## FARSB, Phenylalanine--tRNA ligase beta subunit in Gallus gallus [Q5ZJ61]

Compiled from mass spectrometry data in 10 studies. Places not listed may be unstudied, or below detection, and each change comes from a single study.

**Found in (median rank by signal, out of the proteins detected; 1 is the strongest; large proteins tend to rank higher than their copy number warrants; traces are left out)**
DT40 cells | rank 290 of 5100 (2 studies, 230 to 340)
bursa of Fabricius (Gallus gallus with Reticuloendotheliosis virus) | rank 460 of 5600 (1 study)
embryonic fibroblasts | rank 310 of 2300 (1 study)
midbrain | rank 650 of 5800 (1 study)
chondrogenic micromass culture | rank 730 of 5900 (1 study)
brain | rank 960 of 6300 (1 study)
liver | rank 1100 of 3300 (2 studies, 700 to 1500)

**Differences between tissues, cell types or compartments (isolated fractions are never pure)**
migrasomes (trypsin) vs cell body, in Gallus gallus embryo cells: 1.4× lower (n=2)